Candida albicans CKA2 (Casein kinase 2 catalytic subunit)

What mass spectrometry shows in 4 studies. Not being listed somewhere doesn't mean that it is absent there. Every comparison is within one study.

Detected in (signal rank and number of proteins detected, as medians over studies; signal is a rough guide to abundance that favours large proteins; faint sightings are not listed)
cultured cells | no. 1100 of 3600 (3 studies, 880 to 1200)
bone marrow-derived macrophages (Mus musculus with Candida albicans) | no. 3700 of 9300 (1 study)

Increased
Lee medium vs YNB minimal medium — Candida albicans SC5314 cells — 2.1-fold (n=4)